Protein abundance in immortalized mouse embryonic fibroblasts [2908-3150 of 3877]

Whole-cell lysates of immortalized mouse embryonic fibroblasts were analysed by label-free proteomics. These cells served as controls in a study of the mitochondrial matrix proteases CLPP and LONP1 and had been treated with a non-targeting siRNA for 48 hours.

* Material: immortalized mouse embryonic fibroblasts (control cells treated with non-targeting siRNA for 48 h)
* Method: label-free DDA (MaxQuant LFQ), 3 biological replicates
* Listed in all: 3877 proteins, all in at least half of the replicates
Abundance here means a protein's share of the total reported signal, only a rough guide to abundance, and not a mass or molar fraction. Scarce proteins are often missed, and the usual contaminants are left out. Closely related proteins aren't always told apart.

rank	symbol	share (ppm)
2908	Tbcc	18
2909	Smyd2	18
2910	Pogz	18
2911	Tigar	18
2912	Exosc6	18
2913	Psmg4	18
2914	Commd4	18
2915	Sbf1	18
2916	Rictor	18
2917	Arpc1a	18
2918	Pdcd2	18
2919	Klhl22	18
2920	Morf4l1	18
2921	Cnot3	18
2922	Ndufs2	18
2923	Gsdme	18
2924	Golim4	18
2925	Chm	18
2926	Dip2b	18
2927	Sun1	18
2928	Ccdc93	18
2929	Exoc3	18
2930	Gnl3l	18
2931	Gfer	18
2932	Rab9a	18
2933	Ptpn12	18
2934	Cux1	18
2935	Pphln1	18
2936	Gltp	18
2937	Gclc	18
2938	Poglut3	18
2939	Pak1	18
2940	Armt1	18
2941	Cdk9	18
2942	Ube2r2	18
2943	Ehmt2	18
2944	Amdhd2	18
2945	Sbno1	18
2946	Las1l	18
2947	Mrps26	18
2948	Rabggtb	18
2949	Inip	18
2950	Rabl6	17
2951	Tmem33	17
2952	Rras	17
2953	Mrpl14	17
2954	Ivns1abp	17
2955	Slu7	17
2956	Larp4b	17
2957	Uck1	17
2958	Nt5c3a	17
2959	Knop1	17
2960	Ppt1	17
2961	Adam9	17
2962	Ntmt1	17
2963	Vps11	17
2964	Lrch3	17
2965	Kif3b	17
2966	Tomm40	17
2967	Dnajc11	17
2968	Rab8a	17
2969	Syk	17
2970	Med14	17
2971	Afg3l1	17
2972	Hmgcl	17
2973	Ankrd13a	17
2974	Mrps25	17
2975	Limd1	17
2976	Mrpl10	17
2977	Zc3h13	17
2978	Mkln1	17
2979	Kif22	17
2980	Marcksl1	17
2981	Eif1a	17
2982	Dph5	17
2983	Apmap	17
2984	Virma	17
2985	Araf	17
2986	Vti1a	17
2987	Exoc7	17
2988	Cyb5r1	17
2989	Vps16	17
2990	Fam118b	17
2991	Mrpl15	17
2992	Zng1	17
2993	Wdr7	17
2994	Brox	17
2995	Ndufc2	17
2996	Ints14	17
2997	Lage3	17
2998	Mastl	17
2999	Tanc1	17
3000	Vps45	17
3001	Wdr76	17
3002	Ppm1a	17
3003	Cpt2	17
3004	Elp6	17
3005	Dctpp1	17
3006	Slc38a1	17
3007	Ahsa2	17
3008	Atp1b1	17
3009	Eloa	16
3010	Pten	16
3011	Ppp3ca	16
3012	Nucb2	16
3013	Pank4	16
3014	Maged1	16
3015	Gopc	16
3016	Slc16a1	16
3017	Shroom2	16
3018	Irf2bpl	16
3019	Nosip	16
3020	Rrp15	16
3021	Cbl	16
3022	Ptpn14	16
3023	Rab5c	16
3024	Eogt	16
3025	Cask	16
3026	Rbbp6	16
3027	Mix23	16
3028	Stn1	16
3029	Dvl2	16
3030	Eif2d	16
3031	Ttk	16
3032	Tapbp	16
3033	Them6	16
3034	Ctc1	16
3035	Ogfod1	16
3036	Pi4k2a	16
3037	Mcrip1	16
3038	Stag1	16
3039	Gga2	16
3040	Sting1	16
3041	Tbc1d5	16
3042	Pop4	16
3043	Scly	16
3044	Chmp7	16
3045	Srp19	16
3046	Klc2	16
3047	Crabp1	16
3048	Zmat2	16
3049	Rbm4/Rbm4b	16
3050	Akap1	16
3051	Qtrt2	16
3052	Dgcr8	16
3053	Zfx	16
3054	Baz1a	16
3055	Nanp	16
3056	Tarbp2	16
3057	Gnaq	16
3058	Q8C5K5	16
3059	Tipin	15
3060	Cog2	15
3061	Zswim8	15
3062	Hmga2	15
3063	Thyn1	15
3064	Spc24	15
3065	Spc25	15
3066	Abhd12	15
3067	Fto	15
3068	Paxbp1	15
3069	Hdac7	15
3070	Ehmt1	15
3071	Trim32	15
3072	Rock1	15
3073	Gpalpp1	15
3074	Rps6ka4	15
3075	Col12a1	15
3076	Atp6v1g1	15
3077	Gpsm1	15
3078	Sil1	15
3079	Bnip2	15
3080	Gpt2	15
3081	Riok1	15
3082	Rnf40	15
3083	Jund	15
3084	Ddx49	15
3085	Etv6	15
3086	Mycbp	15
3087	Ubl5	15
3088	Cdk12	15
3089	Fcf1	15
3090	Orc4	15
3091	Wac	15
3092	Nnt	15
3093	Gpd1l	15
3094	Pik3cb	15
3095	Pus10	15
3096	Mlf2	15
3097	Snx16	15
3098	Gpatch11	15
3099	Hpf1	15
3100	Cdc27	15
3101	Atp6v1f	15
3102	Vps53	15
3103	Hspbap1	15
3104	Naf1	15
3105	Prpf39	15
3106	Smtn	15
3107	Rbpj	15
3108	Commd2	15
3109	Preb	15
3110	Sppl2a	15
3111	Yipf5	15
3112	Fpgs	14
3113	Os9	14
3114	Prkar2b	14
3115	Txnl4a	14
3116	Ppp4r3b	14
3117	Ptges2	14
3118	Xrn1	14
3119	Trappc11	14
3120	Inpp5b	14
3121	Arhgef18	14
3122	Mcub	14
3123	Tom1	14
3124	Irf2bp2	14
3125	Stim1	14
3126	Cog3	14
3127	Nradd	14
3128	Ube2g1	14
3129	Steep1	14
3130	Fhip2a	14
3131	Manba	14
3132	Supv3l1	14
3133	Med4	14
3134	Armc8	14
3135	Htt	14
3136	Amotl2	14
3137	Setd3	14
3138	Snf8	14
3139	Imp3	14
3140	Slc25a13	14
3141	Sap30bp	14
3142	Rrp8	14
3143	Wdr11	14
3144	Ints6	14
3145	Rbm38/Rbm24	14
3146	Cnot10	14
3147	Dnaja3	14
3148	Soat1	14
3149	Nt5dc1	14
3150	Axl	14